# AT-hook motif nuclear-localized protein 13 (AHL13), Arabidopsis thaliana

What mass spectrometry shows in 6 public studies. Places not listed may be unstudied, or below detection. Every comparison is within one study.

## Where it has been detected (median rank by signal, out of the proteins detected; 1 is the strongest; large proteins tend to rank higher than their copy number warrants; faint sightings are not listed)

  mature pollen: #580 of 3700 (1 study)
  seed: #2700 of 7800 (1 study)
  root: #2900 of 4800 (1 study)
  cell suspension culture: #2900 of 4800 (1 study)
  whole plant: #4500 of 10000 (1 study)

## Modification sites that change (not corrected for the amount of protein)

  T355 phosphorylation (Q940I0): Arabidopsis thaliana suspension cell cultures; phosphate vs phosphate-starved: 2.4x lower (n=4)